**Dehydrogenase/reductase X-linked (Dhrsx) in Rattus norvegicus**

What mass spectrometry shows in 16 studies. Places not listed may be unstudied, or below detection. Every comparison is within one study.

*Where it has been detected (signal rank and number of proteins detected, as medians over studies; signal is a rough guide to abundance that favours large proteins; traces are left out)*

- INS-1E cells: rank 3000 of 10000 (1 study)
- prostate: rank 2400 of 3900 (1 study)
- kidney tubules: rank 3200 of 5900 (1 study)
- heart: rank 3300 of 6500 (2 studies, 2900 to 3800)
- NR8383 cells: rank 3300 of 6000 (1 study)
- INS-1 cells: rank 3300 of 5000 (1 study)
- glomerulus: rank 3700 of 6200 (1 study)
- liver: rank 3700 of 5900 (2 studies, 2500 to 4900)
- cultured neuronal cells: rank 3800 of 6300 (1 study)
- spinal cord: rank 4300 of 6700 (2 studies, 4100 to 4500)
- heart primordium: rank 4900 of 7200 (1 study)
- neurointermediate lobe of pituitary: rank 5300 of 7800 (1 study)

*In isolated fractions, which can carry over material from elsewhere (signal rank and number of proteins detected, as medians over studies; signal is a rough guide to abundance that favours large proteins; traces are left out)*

- INS-1E cells, membranes: rank 1300 of 9300 (1 study)
- L6 myoblasts, membranes: rank 1600 of 6200 (1 study)
- liver, microsomes: rank 1600 of 5400 (1 study)

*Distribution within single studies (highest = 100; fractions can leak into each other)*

- tumor cell spheroids 100, angiotumoroids 95, microvascular fragment spheroids 37
- fractions of INS-1E cells: membranes 100, whole 34, nucleus 15

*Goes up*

- angiotumoroids of primary rat breast tumor cells co-cultured with adipose-derived microvascular fragments in low-attachment culture vs spheroids of rat adipose-derived microvascular fragments grown in low-attachment culture | angiotumoroid (tumor cells plus microvascular fragments) vs microvascular fragment spheroid | 2.6x (n=4)

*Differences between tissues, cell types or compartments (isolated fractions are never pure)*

- Rattus norvegicus INS-1E cells | membrane fraction vs total lysate | 2.4x higher (n=3)
- Rattus norvegicus INS-1E cells | nucleus vs total lysate | 2.4x lower (n=3)